ADP-ribosylation factor-like protein 8B (ARL8B) in Sus scrofa [A0A287B0I4]

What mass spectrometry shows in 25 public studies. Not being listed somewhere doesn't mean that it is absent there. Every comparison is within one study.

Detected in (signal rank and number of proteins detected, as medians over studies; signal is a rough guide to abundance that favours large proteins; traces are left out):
• oocytes  #210 of 1700 (1 study)
• cecum  #320 of 3500 (1 study)
• lung  #480 of 6100 (1 study)
• proximal colon  #420 of 3500 (1 study)
• pituitary gland  #680 of 6400 (1 study)
• stomach pylorus  #670 of 3000 (1 study)
• lung  #1000 of 4600 (1 study)
• sperm  #650 of 1800 (1 study)
• caudate nucleus  #1100 of 5100 (1 study)
• glomerulus  #580 of 1400 (1 study)
• lung lower lobe  #1000 of 3200 (1 study)
• duodenum  #1100 of 3500 (1 study)
• lung upper lobe  #1000 of 2900 (1 study)
• liver  #1400 of 5600 (1 study)
• endometrium  #1400 of 5100 (1 study)
• jejunum  #1200 of 3500 (1 study)
• sperm  #870 of 1700 (1 study)
• anterior pituitary cells  #1800 of 6400 (1 study)
• pancreas  #1900 of 6000 (1 study)
• longissimus dorsi muscle  #1700 of 5100 (1 study)
• airway leukocytes  #1300 of 2400 (1 study)
• breast  #1300 of 2200 (1 study)
• IPEC-J2 cells (Sus scrofa with Salmonella enterica)  #1300 of 2100 (1 study)
• heart  #1500 of 2400 (1 study)
• skeletal muscle  #1700 of 3000 (1 study)
• kidney  #1800 of 3300 (1 study)
• distal colon  #1900 of 3200 (1 study)
• ileum  #1900 of 3300 (1 study)
• cerebral cortex  #2300 of 4600 (1 study)
• peripheral blood mononuclear cells  #2000 of 2800 (1 study)
• right atrium  #3500 of 5200 (1 study)

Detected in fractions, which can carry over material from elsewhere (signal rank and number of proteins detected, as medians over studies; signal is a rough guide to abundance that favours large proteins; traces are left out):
• gastric parietal cells, tubulovesicles  #320 of 2400 (1 study)
• gastric parietal cells, stimulation-associated vesicles  #400 of 2400 (1 study)
• liver, microsomes  #370 of 1800 (1 study)